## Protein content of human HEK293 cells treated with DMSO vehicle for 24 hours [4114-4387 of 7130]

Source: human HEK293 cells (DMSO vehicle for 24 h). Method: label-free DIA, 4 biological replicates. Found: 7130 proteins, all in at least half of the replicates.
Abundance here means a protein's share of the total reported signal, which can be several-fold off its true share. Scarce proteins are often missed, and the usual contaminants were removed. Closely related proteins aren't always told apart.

- FKRP Ribitol 5-phosphate transferase FKRP [29 ppm]
- AKR1B10 Aldo-keto reductase family 1 member B10 [29 ppm]
- MICALL1 MICAL-like protein 1 [29 ppm]
- TXNDC15 Thioredoxin domain-containing protein 15 [29 ppm]
- RPP25L Ribonuclease P protein subunit p25-like protein [29 ppm]
- EPHA4/EPHA5/EPHA3 Ephrin type-A receptor 4 [29 ppm]
- PTS 6-pyruvoyl tetrahydrobiopterin synthase [29 ppm]
- MAN2B1 Lysosomal alpha-mannosidase [29 ppm]
- CDC23 Cell division cycle protein 23 homolog [29 ppm]
- MAML1 Mastermind-like protein 1 [29 ppm]
- PEX3 Peroxisomal biogenesis factor 3 [29 ppm]
- ACSL1 Long-chain-fatty-acid--CoA ligase 1 [29 ppm]
- MICOS13 MICOS complex subunit MIC13 [29 ppm]
- GSN Gelsolin [29 ppm]
- CAPN7 Calpain-7 [29 ppm]
- PHC1 Polyhomeotic-like protein 1 [29 ppm]
- CLGN Calmegin [29 ppm]
- SMARCAD1 SWI/SNF-related matrix-associated actin-dependent regulator of chromatin subfamily A containing DEAD/H box 1 [29 ppm]
- PPOX Protoporphyrinogen oxidase [29 ppm]
- SEC22A Vesicle-trafficking protein SEC22a [29 ppm]
- MTMR2 Phosphatidylinositol-3,5-bisphosphate 3-phosphatase MTMR2 [29 ppm]
- C5orf22 UPF0489 protein C5orf22 [29 ppm]
- SKP2 S-phase kinase-associated protein 2 [29 ppm]
- ARL6 ADP-ribosylation factor-like protein 6 [28 ppm]
- ANLN Anillin [28 ppm]
- PPP3R1 Calcineurin subunit B type 1 [28 ppm]
- NGDN Neuroguidin [28 ppm]
- GTSE1 G2 and S phase-expressed protein 1 [28 ppm]
- EPHA5/EPHA8/EPHB4 Ephrin type-A receptor 5 [28 ppm]
- TMEM179B Transmembrane protein 179B [28 ppm]
- RAB29 Ras-related protein Rab-7L1 [28 ppm]
- VHL von Hippel-Lindau disease tumor suppressor [28 ppm]
- XIAP E3 ubiquitin-protein ligase XIAP [28 ppm]
- RABGEF1 Rab5 GDP/GTP exchange factor [28 ppm]
- ECSIT Evolutionarily conserved signaling intermediate in Toll pathway, mitochondrial [28 ppm]
- FITM2 Acyl-coenzyme A diphosphatase FITM2 [28 ppm]
- ARHGAP35 Rho GTPase-activating protein 35 [28 ppm]
- NFYB Nuclear transcription factor Y subunit beta [28 ppm]
- FPGS Folylpolyglutamate synthase, mitochondrial [28 ppm]
- MED4 Mediator of RNA polymerase II transcription subunit 4 [28 ppm]
- RRP8 Ribosomal RNA-processing protein 8 [28 ppm]
- PAPOLG Poly(A) polymerase gamma [28 ppm]
- MED24 Mediator of RNA polymerase II transcription subunit 24 [28 ppm]
- COX7C Cytochrome c oxidase subunit 7C, mitochondrial [28 ppm]
- VIRMA Protein virilizer homolog [28 ppm]
- IMP3 U3 small nucleolar ribonucleoprotein protein IMP3 [28 ppm]
- ANKS1A Ankyrin repeat and SAM domain-containing protein 1A [28 ppm]
- DCP2 m7GpppN-mRNA hydrolase [28 ppm]
- INCENP Inner centromere protein [28 ppm]
- LEF1 Lymphoid enhancer-binding factor 1 [28 ppm]
- TRIP10 Cdc42-interacting protein 4 [28 ppm]
- RHOC Rho-related GTP-binding protein RhoC [28 ppm]
- ZFYVE16 Zinc finger FYVE domain-containing protein 16 [28 ppm]
- CRTC2 CREB-regulated transcription coactivator 2 [28 ppm]
- NABP2 SOSS complex subunit B1 [28 ppm]
- C11orf54 Ester hydrolase C11orf54 [28 ppm]
- CHCHD6 MICOS complex subunit MIC25 [28 ppm]
- MED6 Mediator of RNA polymerase II transcription subunit 6 [28 ppm]
- RSRC2 Arginine/serine-rich coiled-coil protein 2 [28 ppm]
- PALD1 Paladin [28 ppm]
- CORO1A Coronin-1A [28 ppm]
- PRP4K Serine/threonine-protein kinase PRP4 homolog [28 ppm]
- GGT7 Glutathione hydrolase 7 [28 ppm]
- FAM91A1 Protein FAM91A1 [28 ppm]
- RAB34 Ras-related protein Rab-34 [28 ppm]
- OSBPL1A Oxysterol-binding protein-related protein 1 [28 ppm]
- PROSER2 Proline and serine-rich protein 2 [28 ppm]
- ZCCHC3 Zinc finger CCHC domain-containing protein 3 [28 ppm]
- OS9 Protein OS-9 [28 ppm]
- DNAJC12 DnaJ homolog subfamily C member 12 [28 ppm]
- MAP3K4 Mitogen-activated protein kinase kinase kinase 4 [28 ppm]
- DUSP12 Dual specificity protein phosphatase 12 [28 ppm]
- PRCC Proline-rich protein PRCC [28 ppm]
- REPIN1 DNA-binding protein REPIN1 [28 ppm]
- NEU1 Sialidase-1 [28 ppm]
- CBR4 3-oxoacyl-[acyl-carrier-protein] reductase [28 ppm]
- MYEF2 Myelin expression factor 2 [28 ppm]
- ASCC1 Activating signal cointegrator 1 complex subunit 1 [28 ppm]
- R3HDM1 R3H domain-containing protein 1 [28 ppm]
- APOL2 Apolipoprotein L2 [28 ppm]
- MIS18A Protein Mis18-alpha [28 ppm]
- RNF25 E3 ubiquitin-protein ligase RNF25 [28 ppm]
- CREBBP CREB-binding protein [28 ppm]
- WIPF1 WAS/WASL-interacting protein family member 1 [28 ppm]
- CLN5 Bis(monoacylglycero)phosphate synthase CLN5 [28 ppm]
- GPAT4 Glycerol-3-phosphate acyltransferase 4 [28 ppm]
- FTL Ferritin light chain [28 ppm]
- NAA38 N-alpha-acetyltransferase 38, NatC auxiliary subunit [28 ppm]
- HECTD3 E3 ubiquitin-protein ligase HECTD3 [28 ppm]
- GGCX Vitamin K-dependent gamma-carboxylase [28 ppm]
- CTNNAL1 Alpha-catulin [28 ppm]
- TTN Titin [28 ppm]
- SP3 Transcription factor Sp3 [28 ppm]
- SLC30A9 Proton-coupled zinc antiporter SLC30A9, mitochondrial [28 ppm]
- AVL9 Late secretory pathway protein AVL9 homolog [28 ppm]
- SLC25A15 Mitochondrial ornithine transporter 1 [28 ppm]
- PALS1 Protein PALS1 [28 ppm]
- SFT2D3 Vesicle transport protein SFT2C [28 ppm]
- ULK3 Serine/threonine-protein kinase ULK3 [28 ppm]
- DFFB DNA fragmentation factor subunit beta [28 ppm]
- RETSAT All-trans-retinol 13,14-reductase [28 ppm]
- MAP3K20 Mitogen-activated protein kinase kinase kinase 20 [28 ppm]
- DMAP1 DNA methyltransferase 1-associated protein 1 [28 ppm]
- UBAC1 Ubiquitin-associated domain-containing protein 1 [28 ppm]
- CDCA7 Cell division cycle-associated protein 7 [28 ppm]
- DHTKD1 2-oxoadipate dehydrogenase complex component E1 [28 ppm]
- MSRB2 Methionine-R-sulfoxide reductase B2, mitochondrial [28 ppm]
- SP1 Transcription factor Sp1 [28 ppm]
- LSR Lipolysis-stimulated lipoprotein receptor [27 ppm]
- RUSF1 RUS family member 1 [27 ppm]
- FNTB Protein farnesyltransferase subunit beta [27 ppm]
- PSEN1 Presenilin-1 [27 ppm]
- PRKAR2B cAMP-dependent protein kinase type II-beta regulatory subunit [27 ppm]
- ANAPC10 Anaphase-promoting complex subunit 10 [27 ppm]
- FBXL18 F-box/LRR-repeat protein 18 [27 ppm]
- PIP4K2B Phosphatidylinositol 5-phosphate 4-kinase type-2 beta [27 ppm]
- HAUS4 HAUS augmin-like complex subunit 4 [27 ppm]
- RSAD1 Radical S-adenosyl methionine domain-containing protein 1, mitochondrial [27 ppm]
- BCR Breakpoint cluster region protein [27 ppm]
- NANP N-acylneuraminate-9-phosphatase [27 ppm]
- RBM15B Putative RNA-binding protein 15B [27 ppm]
- HMG20B SWI/SNF-related matrix-associated actin-dependent regulator of chromatin subfamily E member 1-related [27 ppm]
- TEAD3/TEAD4/TEAD1 Transcriptional enhancer factor TEF-5 [27 ppm]
- DMWD Dystrophia myotonica WD repeat-containing protein [27 ppm]
- TSC22D4 TSC22 domain family protein 4 [27 ppm]
- DHRSX Polyprenol dehydrogenase [27 ppm]
- POP4 Ribonuclease P protein subunit p29 [27 ppm]
- ZNHIT3 Zinc finger HIT domain-containing protein 3 [27 ppm]
- DYNC2LI1 Cytoplasmic dynein 2 light intermediate chain 1 [27 ppm]
- RMI2 RecQ-mediated genome instability protein 2 [27 ppm]
- SNX15 Sorting nexin-15 [27 ppm]
- HAUS1 HAUS augmin-like complex subunit 1 [27 ppm]
- DDX55 ATP-dependent RNA helicase DDX55 [27 ppm]
- RXRB Retinoic acid receptor RXR-beta [27 ppm]
- SEC14L2 SEC14-like protein 2 [27 ppm]
- RAB32 Ras-related protein Rab-32 [27 ppm]
- PHACTR4 Phosphatase and actin regulator 4 [27 ppm]
- INPPL1 Phosphatidylinositol 3,4,5-trisphosphate 5-phosphatase 2 [27 ppm]
- DIRAS1 GTP-binding protein Di-Ras1 [27 ppm]
- NAF1 H/ACA ribonucleoprotein complex non-core subunit NAF1 [27 ppm]
- MED17 Mediator of RNA polymerase II transcription subunit 17 [27 ppm]
- PLA2G4A Cytosolic phospholipase A2 [27 ppm]
- MOSPD2 Motile sperm domain-containing protein 2 [27 ppm]
- MRPL24 Large ribosomal subunit protein uL24m [27 ppm]
- RPTOR Regulatory-associated protein of mTOR [27 ppm]
- NUBPL Iron-sulfur cluster transfer protein NUBPL [27 ppm]
- EIF1AD Probable RNA-binding protein EIF1AD [27 ppm]
- SUDS3 Sin3 histone deacetylase corepressor complex component SDS3 [27 ppm]
- MBLAC2 Acyl-coenzyme A thioesterase MBLAC2 [27 ppm]
- NXT2/NXT1 NTF2-related export protein 2 [27 ppm]
- CC2D1B Coiled-coil and C2 domain-containing protein 1B [27 ppm]
- PALM2AKAP2 PALM2-AKAP2 fusion protein [27 ppm]
- ACTR6 Actin-related protein 6 [27 ppm]
- CNOT8 CCR4-NOT transcription complex subunit 8 [27 ppm]
- MASTL Serine/threonine-protein kinase greatwall [27 ppm]
- STK11IP Serine/threonine-protein kinase 11-interacting protein [27 ppm]
- RNASET2 Ribonuclease T2 [27 ppm]
- SYP Synaptophysin [27 ppm]
- THNSL1 Threonine synthase-like 1 [27 ppm]
- UTRN Utrophin [27 ppm]
- BLTP3A Bridge-like lipid transfer protein family member 3A [27 ppm]
- PRORP Mitochondrial ribonuclease P catalytic subunit [27 ppm]
- TRMT61A tRNA (adenine(58)-N(1))-methyltransferase catalytic subunit TRMT61A [27 ppm]
- TMEM70 Transmembrane protein 70, mitochondrial [27 ppm]
- PLCG2 1-phosphatidylinositol 4,5-bisphosphate phosphodiesterase gamma-2 [27 ppm]
- USP8 Ubiquitin carboxyl-terminal hydrolase 8 [27 ppm]
- DSN1 Kinetochore-associated protein DSN1 homolog [27 ppm]
- NCK2 Cytoplasmic protein NCK2 [27 ppm]
- NME6 Nucleoside diphosphate kinase 6 [27 ppm]
- AP3S2 AP-3 complex subunit sigma-2 [27 ppm]
- APTX Aprataxin [27 ppm]
- PIMREG Protein PIMREG [27 ppm]
- WDR43 WD repeat-containing protein 43 [27 ppm]
- NCKIPSD NCK-interacting protein with SH3 domain [27 ppm]
- USF2 Upstream stimulatory factor 2 [27 ppm]
- ANKZF1 tRNA endonuclease ANKZF1 [27 ppm]
- GLB1 Beta-galactosidase [27 ppm]
- STXBP2 Syntaxin-binding protein 2 [27 ppm]
- TRIQK Triple QxxK/R motif-containing protein [27 ppm]
- SPG7 Mitochondrial inner membrane m-AAA protease component paraplegin [27 ppm]
- ALKBH8 tRNA (carboxymethyluridine(34)-5-O)-methyltransferase ALKBH8 [27 ppm]
- QSOX2 Sulfhydryl oxidase 2 [27 ppm]
- POU3F2/POU3F3/POU3F4 POU domain, class 3, transcription factor 2 [27 ppm]
- PPP1R14C Protein phosphatase 1 regulatory subunit 14C [27 ppm]
- ZHX2 Zinc fingers and homeoboxes protein 2 [27 ppm]
- GLTP Glycolipid transfer protein [26 ppm]
- USP13 Ubiquitin carboxyl-terminal hydrolase 13 [26 ppm]
- CCDC9 Coiled-coil domain-containing protein 9 [26 ppm]
- TOPBP1 DNA topoisomerase 2-binding protein 1 [26 ppm]
- GPRIN1 G protein-regulated inducer of neurite outgrowth 1 [26 ppm]
- MTO1 5-taurinomethyluridine-[tRNA] synthase subunit MTO1, mitochondrial [26 ppm]
- TAF9B/TAF9 Transcription initiation factor TFIID subunit 9B [26 ppm]
- TRMT13 tRNA:m(4)X modification enzyme TRM13 homolog [26 ppm]
- SPAG5 Sperm-associated antigen 5 [26 ppm]
- CYP20A1 Cytochrome P450 20A1 [26 ppm]
- ACTR1B Beta-centractin [26 ppm]
- MFF Mitochondrial fission factor [26 ppm]
- TMEM230 Transmembrane protein 230 [26 ppm]
- LAMTOR5 Ragulator complex protein LAMTOR5 [26 ppm]
- PHF2 Lysine-specific demethylase PHF2 [26 ppm]
- ABCC4 ATP-binding cassette sub-family C member 4 [26 ppm]
- TP53I11 Tumor protein p53-inducible protein 11 [26 ppm]
- SPPL2A Signal peptide peptidase-like 2A [26 ppm]
- RAB22A/RAB31 Ras-related protein Rab-22A [26 ppm]
- CSNK1D Casein kinase I isoform delta [26 ppm]
- PNKP Bifunctional polynucleotide phosphatase/kinase [26 ppm]
- ADAM17 Disintegrin and metalloproteinase domain-containing protein 17 [26 ppm]
- MAP7D1 MAP7 domain-containing protein 1 [26 ppm]
- INTS14 Integrator complex subunit 14 [26 ppm]
- CTSA Lysosomal protective protein [26 ppm]
- BCAS3 BCAS3 microtubule associated cell migration factor [26 ppm]
- CAAP1 Caspase activity and apoptosis inhibitor 1 [26 ppm]
- SULT1A1/SULT1A2 Sulfotransferase 1A1 [26 ppm]
- FOXRED2 FAD-dependent oxidoreductase domain-containing protein 2 [26 ppm]
- PPP1R11 E3 ubiquitin-protein ligase PPP1R11 [26 ppm]
- BORCS6 BLOC-1-related complex subunit 6 [26 ppm]
- NEDD4L E3 ubiquitin-protein ligase NEDD4-like [26 ppm]
- PASK PAS domain-containing serine/threonine-protein kinase [26 ppm]
- GOLIM4 Golgi integral membrane protein 4 [26 ppm]
- DLX2/DLX5 Homeobox protein DLX-2 [26 ppm]
- JADE1 Protein Jade-1 [26 ppm]
- RPAIN RPA-interacting protein [26 ppm]
- PKP2 Plakophilin-2 [26 ppm]
- RABL2B/RABL2A Rab-like protein 2B [26 ppm]
- DOCK1 Dedicator of cytokinesis protein 1 [26 ppm]
- CAMK2G Calcium/calmodulin-dependent protein kinase type II subunit gamma [26 ppm]
- PGM2L1 Glucose 1,6-bisphosphate synthase [26 ppm]
- FHL3 Four and a half LIM domains protein 3 [26 ppm]
- CDKAL1 Threonylcarbamoyladenosine tRNA methylthiotransferase [26 ppm]
- SRPK2 SRSF protein kinase 2 [26 ppm]
- CLN6 Ceroid-lipofuscinosis neuronal protein 6 [26 ppm]
- GMEB1 Glucocorticoid modulatory element-binding protein 1 [26 ppm]
- BUD13 BUD13 homolog [26 ppm]
- IMP4 U3 small nucleolar ribonucleoprotein protein IMP4 [26 ppm]
- MYCBP c-Myc-binding protein [26 ppm]
- F8A1 40-kDa huntingtin-associated protein [26 ppm]
- OTUD7B OTU domain-containing protein 7B [26 ppm]
- NFKB1 Nuclear factor NF-kappa-B p105 subunit [26 ppm]
- OBI1 ORC ubiquitin ligase 1 [26 ppm]
- SMYD2 N-lysine methyltransferase SMYD2 [26 ppm]
- SAP30 Histone deacetylase complex subunit SAP30 [26 ppm]
- RNF113B/RNF113A RING finger protein 113B [26 ppm]
- LPCAT2 Lysophosphatidylcholine acyltransferase 2 [26 ppm]
- NSL1 Kinetochore-associated protein NSL1 homolog [26 ppm]
- PKP4 Plakophilin-4 [26 ppm]
- PPFIBP2/PPFIBP1 Liprin-beta-2 [26 ppm]
- SC5D Lathosterol oxidase [26 ppm]
- WBP4 WW domain-binding protein 4 [26 ppm]
- GNG5 Guanine nucleotide-binding protein G(I)/G(S)/G(O) subunit gamma-5 [26 ppm]
- KHDC4 KH homology domain-containing protein 4 [26 ppm]
- GSTCD Glutathione S-transferase C-terminal domain-containing protein [26 ppm]
- CASP2 Caspase-2 [26 ppm]
- PUS7L Pseudouridylate synthase PUS7L [26 ppm]
- VPS35L VPS35 endosomal protein-sorting factor-like [26 ppm]
- SLIT2 Slit homolog 2 protein [26 ppm]
- RNF138 E3 ubiquitin-protein ligase RNF138 [26 ppm]
- DNAJC13 DnaJ homolog subfamily C member 13 [26 ppm]
- MRPL57 Large ribosomal subunit protein mL63 [26 ppm]
- NRBF2 Nuclear receptor-binding factor 2 [25 ppm]
- LRP1 Prolow-density lipoprotein receptor-related protein 1 [25 ppm]
- ZIC2 Zinc finger protein ZIC 2 [25 ppm]
- DTL Denticleless protein homolog [25 ppm]
- URI1 Unconventional prefoldin RPB5 interactor 1 [25 ppm]
- DUSP11 RNA/RNP complex-1-interacting phosphatase [25 ppm]
- RALGAPB Ral GTPase-activating protein subunit beta [25 ppm]
- RBM6 RNA-binding protein 6 [25 ppm]
- BIRC6 Dual E2 ubiquitin-conjugating enzyme/E3 ubiquitin-protein ligase BIRC6 [25 ppm]
- RPAP2 Putative RNA polymerase II subunit B1 CTD phosphatase RPAP2 [25 ppm]
- NDUFAF1 Complex I intermediate-associated protein 30, mitochondrial [25 ppm]
- MRPL16 Large ribosomal subunit protein uL16m [25 ppm]
- NUMBL Numb-like protein [25 ppm]
- MTF2 Metal-response element-binding transcription factor 2 [25 ppm]
- GTF2H4 General transcription factor IIH subunit 4 [25 ppm]
- PI4KA Phosphatidylinositol 4-kinase alpha [25 ppm]